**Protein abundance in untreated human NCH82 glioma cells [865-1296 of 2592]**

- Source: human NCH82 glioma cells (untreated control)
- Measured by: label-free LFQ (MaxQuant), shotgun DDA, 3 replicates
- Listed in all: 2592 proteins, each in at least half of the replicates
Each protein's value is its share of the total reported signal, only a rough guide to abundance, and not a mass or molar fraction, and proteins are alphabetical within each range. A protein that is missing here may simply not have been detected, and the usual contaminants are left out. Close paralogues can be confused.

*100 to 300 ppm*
Gene name,Protein name
ACOT9,"Acyl-coenzyme A thioesterase 9, mitochondrial"
ACSL4,Long-chain-fatty-acid--CoA ligase 4
AHCYL1/AHCYL2,S-adenosylhomocysteine hydrolase-like protein 1
ANXA11,Annexin A11
AP1B1,AP-1 complex subunit beta-1
AP1G1,AP-1 complex subunit gamma-1
AP2A2,AP-2 complex subunit alpha-2
ATP5F1C,"ATP synthase F(1) complex subunit gamma, mitochondrial"
BIN1,Myc box-dependent-interacting protein 1
CDC42,Cell division control protein 42 homolog
CKB,Creatine kinase B-type
CLINT1,Clathrin interactor 1
CLPX,"ATP-dependent clpX-like chaperone, mitochondrial"
CLTA,Clathrin light chain A
CLUH,Clustered mitochondria protein homolog
COPS2,COP9 signalosome complex subunit 2
CORO1B,Coronin-1B
COTL1,Coactosin-like protein
CPSF6,Cleavage and polyadenylation specificity factor subunit 6
CTSA,Lysosomal protective protein
CYFIP1/CYFIP2,Cytoplasmic FMR1-interacting protein 1
DBN1,Drebrin
DHX30,ATP-dependent RNA helicase DHX30
DNAJB11,DnaJ homolog subfamily B member 11
DPP3,Dipeptidyl peptidase 3
ECHS1,"Enoyl-CoA hydratase, mitochondrial"
EHD4,EH domain-containing protein 4
EIF2B4,Translation initiation factor eIF2B subunit delta
EMD,Emerin
EPHX1,Epoxide hydrolase 1
ESYT2,Extended synaptotagmin-2
ETFB,Electron transfer flavoprotein subunit beta
EWSR1,RNA-binding protein EWS
EZR,Ezrin
FABP5,Fatty acid-binding protein 5
FAF1,FAS-associated factor 1
FKBP14,Peptidyl-prolyl cis-trans isomerase FKBP14
GBA1,Lysosomal acid glucosylceramidase
GLOD4,Glyoxalase domain-containing protein 4
GOPC,Golgi-associated PDZ and coiled-coil motif-containing protein
GPX4,Phospholipid hydroperoxide glutathione peroxidase GPX4
GPX7,Glutathione peroxidase 7
GSR,"Glutathione reductase, mitochondrial"
HCCS,Holocytochrome c-type synthase
HCFC1,Host cell factor 1
HM13,Signal peptide peptidase
HMGCS1,"Hydroxymethylglutaryl-CoA synthase, cytoplasmic"
HNRNPH2,Heterogeneous nuclear ribonucleoprotein H2
HUWE1,E3 ubiquitin-protein ligase HUWE1
IARS2,"Isoleucine--tRNA ligase, mitochondrial"
IGF2R,Cation-independent mannose-6-phosphate receptor
KLC1,Kinesin light chain 1
KYNU,Kynureninase
LAMB1,Laminin subunit beta-1
LMCD1,LIM and cysteine-rich domains protein 1
MAP1B,Microtubule-associated protein 1B
MBNL1,Muscleblind-like protein 1
METAP1,Methionine aminopeptidase 1
MOV10,Helicase MOV-10
MRPS22,Small ribosomal subunit protein mS22
MTA2,Metastasis-associated protein MTA2
MTHFD1L,"Monofunctional C1-tetrahydrofolate synthase, mitochondrial"
NAP1L4,Nucleosome assembly protein 1-like 4
NCAPH,Condensin complex subunit 2
NCEH1,Neutral cholesterol ester hydrolase 1
NDUFV1,"NADH dehydrogenase [ubiquinone] flavoprotein 1, mitochondrial"
NOMO2/NOMO1/NOMO3,BOS complex subunit NOMO2
NUDT5,ADP-sugar pyrophosphatase
NUP155,Nuclear pore complex protein Nup155
PAFAH1B2,Platelet-activating factor acetylhydrolase IB subunit alpha2
PAPSS1,Bifunctional 3'-phosphoadenosine 5'-phosphosulfate synthase 1
PAPSS2,Bifunctional 3'-phosphoadenosine 5'-phosphosulfate synthase 2
PDE12,"2',5'-phosphodiesterase 12"
PGM3,Phosphoacetylglucosamine mutase
PHPT1,14 kDa phosphohistidine phosphatase
POFUT2,GDP-fucose protein O-fucosyltransferase 2
PPIH,Peptidyl-prolyl cis-trans isomerase H
PPP1R7,Protein phosphatase 1 regulatory subunit 7
PPP2R5D,Serine/threonine-protein phosphatase 2A 56 kDa regulatory subunit delta isoform
PPP5C,Serine/threonine-protein phosphatase 5
PPT1,Palmitoyl-protein thioesterase 1
PRKAA1,5'-AMP-activated protein kinase catalytic subunit alpha-1
PRKAR2A,cAMP-dependent protein kinase type II-alpha regulatory subunit
PRPF6,Pre-mRNA-processing factor 6
PSMB3,Proteasome subunit beta type-3
PSMB8,Proteasome subunit beta type-8
PSMC4,26S proteasome regulatory subunit 6B
PSMD9,26S proteasome non-ATPase regulatory subunit 9
PSPC1,Paraspeckle component 1
PURB,Transcriptional regulator protein Pur-beta
RAB10,Ras-related protein Rab-10
RANGAP1,Ran GTPase-activating protein 1
RBBP4,Histone-binding protein RBBP4
RBM8A,RNA-binding protein 8A
RBMX/RBMXL1,"RNA-binding motif protein, X chromosome"
RPA2,Replication protein A 32 kDa subunit
RRS1,Ribosome biogenesis regulatory protein homolog
RTCA,RNA 3'-terminal phosphate cyclase
SARNP,SAP domain-containing ribonucleoprotein
SCCPDH,Saccharopine dehydrogenase-like oxidoreductase
SDHB,"Succinate dehydrogenase [ubiquinone] iron-sulfur subunit, mitochondrial"
SEC23B,Protein transport protein Sec23B
SERPINB6,Serpin B6
SF1,Splicing factor 1
SH3GL1,Endophilin-A2
SMARCA5,SWI/SNF-related matrix-associated actin-dependent regulator of chromatin subfamily A member 5
SNRPA1,U2 small nuclear ribonucleoprotein A'
SORD,Sorbitol dehydrogenase
SRSF9,Serine/arginine-rich splicing factor 9
STK24,Serine/threonine-protein kinase 24
STT3B,Dolichyl-diphosphooligosaccharide--protein glycosyltransferase subunit STT3B
STUB1,E3 ubiquitin-protein ligase CHIP
TBCB,Tubulin-folding cofactor B
TCEA1,Transcription elongation factor A protein 1
TIPRL,TIP41-like protein
TOR1AIP1,Torsin-1A-interacting protein 1
TPP2,Tripeptidyl-peptidase 2
UBLCP1,Ubiquitin-like domain-containing CTD phosphatase 1
UFL1,E3 UFM1-protein ligase 1
UGP2,UTP--glucose-1-phosphate uridylyltransferase
UMPS,Uridine 5'-monophosphate synthase
USP7,Ubiquitin carboxyl-terminal hydrolase 7
VAPA,Vesicle-associated membrane protein-associated protein A
VPS4B,Vacuolar protein sorting-associated protein 4B
XPNPEP1,Xaa-Pro aminopeptidase 1
YWHAG,14-3-3 protein gamma
ZNF207,BUB3-interacting and GLEBS motif-containing protein ZNF207

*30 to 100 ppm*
Gene,Protein name
ABCD3,ATP-binding cassette sub-family D member 3
ACAA1,"3-ketoacyl-CoA thiolase, peroxisomal"
ACACA,Acetyl-CoA carboxylase 1
ACAD9,"Complex I assembly factor ACAD9, mitochondrial"
ACADM,"Medium-chain specific acyl-CoA dehydrogenase, mitochondrial"
ACAT2,"Acetyl-CoA acetyltransferase, cytosolic"
ACO1,Cytoplasmic aconitate hydratase
ACOT1/ACOT2,Acyl-coenzyme A thioesterase 1
ACTR1A,Alpha-centractin
ADK,Adenosine kinase
ADRM1,Proteasomal ubiquitin receptor ADRM1
ADSL,Adenylosuccinate lyase
AFG3L2,Mitochondrial inner membrane m-AAA protease component AFG3L2
AGK,"Acylglycerol kinase, mitochondrial"
AK2,"Adenylate kinase 2, mitochondrial"
AKR7A2,Aflatoxin B1 aldehyde reductase member 2
ALDH1L2,Mitochondrial 10-formyltetrahydrofolate dehydrogenase
AP3M1,AP-3 complex subunit mu-1
ARFGAP1,ADP-ribosylation factor GTPase-activating protein 1
ARFGAP3,ADP-ribosylation factor GTPase-activating protein 3
ARL1,ADP-ribosylation factor-like protein 1
ARL8B,ADP-ribosylation factor-like protein 8B
ASAH1,Acid ceramidase
ATG3,Ubiquitin-like-conjugating enzyme ATG3
ATOX1,Copper transport protein ATOX1
ATP13A1,Endoplasmic reticulum transmembrane helix translocase
AXL,Tyrosine-protein kinase receptor UFO
BLVRB,Flavin reductase (NADPH)
BTF3,Transcription factor BTF3
BUD31,Protein BUD31 homolog
CARM1,Histone-arginine methyltransferase CARM1
CBX5,Chromobox protein homolog 5
CD2AP,CD2-associated protein
CDC37,Hsp90 co-chaperone Cdc37
CDK1,Cyclin-dependent kinase 1
CFL2,Cofilin-2
CIAPIN1,Anamorsin
CLNS1A,Methylosome subunit pICln
CNBP,CCHC-type zinc finger nucleic acid binding protein
CNP,"2',3'-cyclic-nucleotide 3'-phosphodiesterase"
CNPY2,Protein canopy homolog 2
COL5A2,Collagen alpha-2(V) chain
COMT,Catechol O-methyltransferase
COX4I1,"Cytochrome c oxidase subunit 4 isoform 1, mitochondrial"
CPSF7,Cleavage and polyadenylation specificity factor subunit 7
CPT2,"Carnitine O-palmitoyltransferase 2, mitochondrial"
CRKL,Crk-like protein
CSK,Tyrosine-protein kinase CSK
CSNK1A1/CSNK1A1L,Casein kinase I isoform alpha
CSNK2B,Casein kinase II subunit beta
CSTB,Cystatin-B
CTSL,Procathepsin L
CUL1,Cullin-1
CUL3,Cullin-3
CZIB,CXXC motif containing zinc binding protein
DAB2,Disabled homolog 2
DDT/DDTL,D-dopachrome decarboxylase
DDX19A/DDX19B,ATP-dependent RNA helicase DDX19A
DDX47,Probable ATP-dependent RNA helicase DDX47
DDX56,Probable ATP-dependent RNA helicase DDX56
DECR1,"2,4-dienoyl-CoA reductase [(3E)-enoyl-CoA-producing], mitochondrial"
DHX36,ATP-dependent DNA/RNA helicase DHX36
DKC1,H/ACA ribonucleoprotein complex subunit DKC1
DLAT,"Dihydrolipoyllysine-residue acetyltransferase component of pyruvate dehydrogenase complex, mitochondrial"
DLG1,Disks large homolog 1
DNAJA3,"DnaJ homolog subfamily A member 3, mitochondrial"
DNAJB4,DnaJ homolog subfamily B member 4
DNAJC11,DnaJ homolog subfamily C member 11
DNMT1,DNA (cytosine-5)-methyltransferase 1
DOCK7,Dedicator of cytokinesis protein 7
DRG1,Developmentally-regulated GTP-binding protein 1
DRG2,Developmentally-regulated GTP-binding protein 2
DYNC1I2,Cytoplasmic dynein 1 intermediate chain 2
DYNC1LI2,Cytoplasmic dynein 1 light intermediate chain 2
ECI2,Enoyl-CoA delta isomerase 2
EFHD2,EF-hand domain-containing protein D2
EHD1,EH domain-containing protein 1
EIF2B1,Translation initiation factor eIF2B subunit alpha
EIF3H,Eukaryotic translation initiation factor 3 subunit H
EIF3J,Eukaryotic translation initiation factor 3 subunit J
ELOC,Elongin-C
EMC1,ER membrane protein complex subunit 1
EMC7,Endoplasmic reticulum membrane protein complex subunit 7
EMG1,Ribosomal RNA small subunit methyltransferase NEP1
ENAH,Protein enabled homolog
EPHA2,Ephrin type-A receptor 2
EPS15L1,Epidermal growth factor receptor substrate 15-like 1
ERGIC1,Endoplasmic reticulum-Golgi intermediate compartment protein 1
FAH,Fumarylacetoacetase
FAM98B,Protein FAM98B
FBN1,Fibrillin-1
FKBP7,Peptidyl-prolyl cis-trans isomerase FKBP7
FUS,RNA-binding protein FUS
GAPVD1,GTPase-activating protein and VPS9 domain-containing protein 1
GCLM,Glutamate--cysteine ligase regulatory subunit
GEMIN5,Gem-associated protein 5
GGCT,Gamma-glutamylcyclotransferase
GGH,Gamma-glutamyl hydrolase
GLRX3,Glutaredoxin-3
GMPPA,Mannose-1-phosphate guanylyltransferase regulatory subunit alpha
GMPPB,Mannose-1-phosphate guanylyltransferase catalytic subunit beta
GMPR2,GMP reductase 2
GNAS,Guanine nucleotide-binding protein G(s) subunit alpha isoforms short
GNB1,Guanine nucleotide-binding protein G(I)/G(S)/G(T) subunit beta-1
GORASP2,Golgi reassembly-stacking protein 2
GPD2,"Glycerol-3-phosphate dehydrogenase, mitochondrial"
GPX8,Probable glutathione peroxidase 8
GRB2,Growth factor receptor-bound protein 2
GSDME,Gasdermin-E
HACD3,Very-long-chain (3R)-3-hydroxyacyl-CoA dehydratase 3
HEATR1,HEAT repeat-containing protein 1
HGS,Hepatocyte growth factor-regulated tyrosine kinase substrate
HINT2,Adenosine 5'-monophosphoramidase HINT2
HK2,Hexokinase-2
HLA-B,"HLA class I histocompatibility antigen, B alpha chain"
HLA-C,"HLA class I histocompatibility antigen, C alpha chain"
HSD17B12,Very-long-chain 3-oxoacyl-CoA reductase
HSP90AB4P,Putative heat shock protein HSP 90-beta 4
IDE,Insulin-degrading enzyme
IDH3G,"Isocitrate dehydrogenase [NAD] subunit gamma, mitochondrial"
IGF2BP2,Insulin-like growth factor 2 mRNA-binding protein 2
IKBIP,Inhibitor of nuclear factor kappa-B kinase-interacting protein
ILKAP,Integrin-linked kinase-associated serine/threonine phosphatase 2C
IPO5,Importin-5
IP_196158.1,
KPNA6,Importin subunit alpha-7
LAMP2,Lysosome-associated membrane glycoprotein 2
LEMD2,LEM domain-containing protein 2
LGALS3BP,Galectin-3-binding protein
LPXN,Leupaxin
M6PR,Cation-dependent mannose-6-phosphate receptor
MAGEC1,Melanoma-associated antigen C1
MAGOH,Protein mago nashi homolog
MAP2K2,Dual specificity mitogen-activated protein kinase kinase 2
MAPK1,Mitogen-activated protein kinase 1
MCCC2,"Methylcrotonoyl-CoA carboxylase beta chain, mitochondrial"
MEMO1,Protein MEMO1
MICAL2,[F-actin]-monooxygenase MICAL2
MPST,3-mercaptopyruvate sulfurtransferase
MRC2,C-type mannose receptor 2
MRE11,Double-strand break repair protein MRE11
MRPL1,Large ribosomal subunit protein uL1m
MRPL3,Large ribosomal subunit protein uL3m
MRTO4,mRNA turnover protein 4 homolog
MTDH,Protein LYRIC
MTHFD2,"Bifunctional methylenetetrahydrofolate dehydrogenase/cyclohydrolase, mitochondrial"
MYADM,Myeloid-associated differentiation marker
NAA50,N-alpha-acetyltransferase 50
NAE1,NEDD8-activating enzyme E1 regulatory subunit
NASP,Nuclear autoantigenic sperm protein
NAT10,RNA cytidine acetyltransferase
NCAPG,Condensin complex subunit 3
NCLN,BOS complex subunit NCLN
NDUFA9,"NADH dehydrogenase [ubiquinone] 1 alpha subcomplex subunit 9, mitochondrial"
NDUFS3,"NADH dehydrogenase [ubiquinone] iron-sulfur protein 3, mitochondrial"
NECAP2,Adaptin ear-binding coat-associated protein 2
NIP7,60S ribosome subunit biogenesis protein NIP7 homolog
NMD3,60S ribosomal export protein NMD3
NOSIP,Nitric oxide synthase-interacting protein
NRBP1,Nuclear receptor-binding protein
NSDHL,"Sterol-4-alpha-carboxylate 3-dehydrogenase, decarboxylating"
NT5E,5'-nucleotidase
NUDCD1,NudC domain-containing protein 1
NUDCD3,NudC domain-containing protein 3
NUP153,Nuclear pore complex protein Nup153
NUP205,Nuclear pore complex protein Nup205
NUP214,Nuclear pore complex protein Nup214
NUP54,Nucleoporin p54
NUP62,Nuclear pore glycoprotein p62
NUP93,Nuclear pore complex protein Nup93
NUP98,Nuclear pore complex protein Nup98-Nup96
NXF1,Nuclear RNA export factor 1
OAT,"Ornithine aminotransferase, mitochondrial"
OGA,Protein O-GlcNAcase
OPA1,"Dynamin-like GTPase OPA1, mitochondrial"
OSBP,Oxysterol-binding protein 1
OSTC,Oligosaccharyltransferase complex subunit OSTC
OTUB1,Ubiquitin thioesterase OTUB1
P3H2,Prolyl 3-hydroxylase 2
PABPN1/BCL2L2,Polyadenylate-binding protein 2
PAFAH1B3,Platelet-activating factor acetylhydrolase IB subunit alpha1
PBDC1,Protein PBDC1
PCMT1,Protein-L-isoaspartate(D-aspartate) O-methyltransferase
PCYOX1,Prenylcysteine oxidase 1
PES1,Pescadillo homolog
PFKL,"ATP-dependent 6-phosphofructokinase, liver type"
PGM2,Phosphopentomutase
PIGT,GPI-anchor transamidase component PIGT
PIN1,Peptidyl-prolyl cis-trans isomerase NIMA-interacting 1
PITHD1,PITH domain-containing protein 1
PITPNA,Phosphatidylinositol transfer protein alpha isoform
PLD3,5'-3' exonuclease PLD3
PML,Protein PML
PMM2,Phosphomannomutase 2
PMPCA,Mitochondrial-processing peptidase subunit alpha
PNPO,Pyridoxine-5'-phosphate oxidase
POGLUT3,Protein O-glucosyltransferase 3
POLD1,DNA polymerase delta catalytic subunit
POLDIP2,Polymerase delta-interacting protein 2
POLR1C,DNA-directed RNA polymerases I and III subunit RPAC1
POLR2B,DNA-directed RNA polymerase II subunit RPB2
POLR2C,DNA-directed RNA polymerase II subunit RPB3
POP1,Ribonucleases P/MRP protein subunit POP1
PPFIBP1,Liprin-beta-1
PPP2R1A,Serine/threonine-protein phosphatase 2A 65 kDa regulatory subunit A alpha isoform
PRCP,Lysosomal Pro-X carboxypeptidase
PRKACA/PRKACB,cAMP-dependent protein kinase catalytic subunit alpha
PRPF31,U4/U6 small nuclear ribonucleoprotein Prp31
PSMB4,Proteasome subunit beta type-4
PSMB6,Proteasome subunit beta type-6
PSMB9,Proteasome subunit beta type-9
PSMD12,26S proteasome non-ATPase regulatory subunit 12
PSMD13,26S proteasome non-ATPase regulatory subunit 13
PSMD5,26S proteasome non-ATPase regulatory subunit 5
PSME2,Proteasome activator complex subunit 2
PTGR1,Prostaglandin reductase 1
PTK7,Inactive tyrosine-protein kinase 7
PTPN11,Tyrosine-protein phosphatase non-receptor type 11
PUM3,Pumilio homolog 3
PUS7,Pseudouridylate synthase 7 homolog
PXDN,Peroxidasin homolog
PXK,PX domain-containing protein kinase-like protein
PYCR1,"Pyrroline-5-carboxylate reductase 1, mitochondrial"
RAB13,Ras-related protein Rab-13
RAB3GAP2,Rab3 GTPase-activating protein non-catalytic subunit
RAB5C,Ras-related protein Rab-5C
RAVER1,Ribonucleoprotein PTB-binding 1
RBM12,RNA-binding protein 12
RELA,Transcription factor p65
RER1,Protein RER1
RHEB,GTP-binding protein Rheb
RIOX2,Ribosomal oxygenase 2
RPA1,Replication protein A 70 kDa DNA-binding subunit
RPAP3,RNA polymerase II-associated protein 3
RPF2,Ribosome production factor 2 homolog
RPL35A,Large ribosomal subunit protein eL33
RPL38,Large ribosomal subunit protein eL38
RPLP1,Large ribosomal subunit protein P1
RPS25,Small ribosomal subunit protein eS25
RPS28,Small ribosomal subunit protein eS28
RRAS,Ras-related protein R-Ras
RRM1,Ribonucleoside-diphosphate reductase large subunit
S100A10,Protein S100-A10
SCFD1,Sec1 family domain-containing protein 1
SCYL1,N-terminal kinase-like protein
SDF4,45 kDa calcium-binding protein
SERBP1,SERPINE1 mRNA-binding protein 1
SF3A2,Splicing factor 3A subunit 2
SF3B4,Splicing factor 3B subunit 4
SH3BGRL,Adapter SH3BGRL
SH3BGRL3,SH3 domain-binding glutamic acid-rich-like protein 3
SH3BP4,SH3 domain-binding protein 4
SLC25A1,"Tricarboxylate transport protein, mitochondrial"
SLFN5,Schlafen family member 5
SMAP2,Stromal membrane-associated protein 2
SNX3,Sorting nexin-3
SPCS3,Signal peptidase complex subunit 3
SQSTM1,Sequestosome-1
SRPRB,Signal recognition particle receptor subunit beta
STOML2,"Stomatin-like protein 2, mitochondrial"
STXBP3,Syntaxin-binding protein 3
SUCLG1,"Succinate--CoA ligase [ADP/GDP-forming] subunit alpha, mitochondrial"
SUCLG2,"Succinate--CoA ligase [GDP-forming] subunit beta, mitochondrial"
SUPT16H,FACT complex subunit SPT16
SYNC,Syncoilin
TBL2,Transducin beta-like protein 2
TCAF1,TRPM8 channel-associated factor 1
TECR,Very-long-chain enoyl-CoA reductase
THUMPD3,tRNA (guanine(6)-N(2))-methyltransferase THUMP3
TIMM50,Mitochondrial import inner membrane translocase subunit TIM50
TM9SF3,Transmembrane 9 superfamily member 3
TMED2,Transmembrane emp24 domain-containing protein 2
TMEM214,Transmembrane protein 214
TNPO1,Transportin-1
TNPO3,Transportin-3
TOR1A,Torsin-1A
TPP1,Tripeptidyl-peptidase 1
TRIM25,E3 ubiquitin/ISG15 ligase TRIM25
TRIP10,Cdc42-interacting protein 4
TRIP12,E3 ubiquitin-protein ligase TRIP12
TRIP13,Pachytene checkpoint protein 2 homolog
TRMT10C,tRNA methyltransferase 10 homolog C
TSR1,Pre-rRNA-processing protein TSR1 homolog
TTC1,Tetratricopeptide repeat protein 1
TTLL12,Tubulin--tyrosine ligase-like protein 12
TUBB3,Tubulin beta-3 chain
TYMS,Thymidylate synthase
UBXN1,UBX domain-containing protein 1
UCHL3,Ubiquitin carboxyl-terminal hydrolase isozyme L3
UCHL5,Ubiquitin carboxyl-terminal hydrolase isozyme L5
USO1,General vesicular transport factor p115
USP10,Ubiquitin carboxyl-terminal hydrolase 10
USP39,Ubiquitin carboxyl-terminal hydrolase 39
VPS26A,Vacuolar protein sorting-associated protein 26A
VRK1,Serine/threonine-protein kinase VRK1
VTA1,Vacuolar protein sorting-associated protein VTA1 homolog
WDR12,Ribosome biogenesis protein WDR12
WDR74,WD repeat-containing protein 74
WDR77,Methylosome protein WDR77
XPO7,Exportin-7
XPOT,Exportin-T
YBX1/YBX2,Y-box-binding protein 1
YTHDF2,YTH domain-containing family protein 2
YWHAB,14-3-3 protein beta/alpha
YWHAQ,14-3-3 protein theta